== Os12g0143900 – Long-chain-fatty-acid--CoA ligase, Oryza sativa ==

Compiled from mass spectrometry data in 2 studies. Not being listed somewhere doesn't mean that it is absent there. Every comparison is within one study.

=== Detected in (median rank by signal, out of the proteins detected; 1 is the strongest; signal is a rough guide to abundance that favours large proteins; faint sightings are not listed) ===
• leaf; no. 2700 of 7700 (2 studies, 1900 to 3500)
• seed; no. 2700 of 6000 (1 study)

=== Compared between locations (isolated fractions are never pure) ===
• seed vs leaf, in Oryza sativa: 1.7× lower (n=3)